== ITFG1, Integrin alpha FG-GAP repeat containing 1, Sus scrofa ==

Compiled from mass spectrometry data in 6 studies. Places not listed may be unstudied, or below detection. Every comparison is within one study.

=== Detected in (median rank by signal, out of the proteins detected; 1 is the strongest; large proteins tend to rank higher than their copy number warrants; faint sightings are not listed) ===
pituitary gland: rank 960 of 6400 (1 study)
stomach pylorus: rank 1800 of 3000 (1 study)
anterior pituitary cells: rank 2800 of 6400 (1 study)
pancreatic ductal organoids: rank 3500 of 8300 (1 study)
cecum: rank 2300 of 3500 (1 study)
proximal colon: rank 2400 of 3500 (1 study)
lung: rank 3500 of 6100 (1 study)
caudate nucleus: rank 3200 of 5100 (1 study)